ROSY1 – MD-2-related lipid-recognition protein ROSY1, Arabidopsis thaliana

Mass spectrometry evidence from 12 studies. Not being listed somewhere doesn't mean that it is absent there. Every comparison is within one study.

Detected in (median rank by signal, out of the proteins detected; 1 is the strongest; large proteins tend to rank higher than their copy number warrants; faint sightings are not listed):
• root: #540 of 5700 (6 studies, 240 to 2700)
• seedling: #2000 of 5400 (5 studies, 860 to 2700)
• whole plant: #3100 of 5600 (2 studies)

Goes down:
• G. diazotrophicus PAL5 volatiles (21 days) vs no volatiles, in roots of Arabidopsis thaliana seedlings: 3.5-fold (n=3)
• proUBQ10::sfGFP-MfnG (OMY-producing) vs wild type, in roots of 14-day-old Arabidopsis thaliana seedlings grown on MS Gelzan plates: 3.5-fold (n=3)
• ctu2 mutant vs wild type, in shoots of 15-day-old Arabidopsis thaliana seedlings: 1.6-fold (n=6)
• nitrogen starvation vs control with nitrogen, in atg7 knockout, in Arabidopsis thaliana plants: quantified only in atg7 control (n=4)
• nitrogen starvation vs control with nitrogen, in atg8 nine-gene mutant, in Arabidopsis thaliana plants: quantified only in atg8 control (n=4)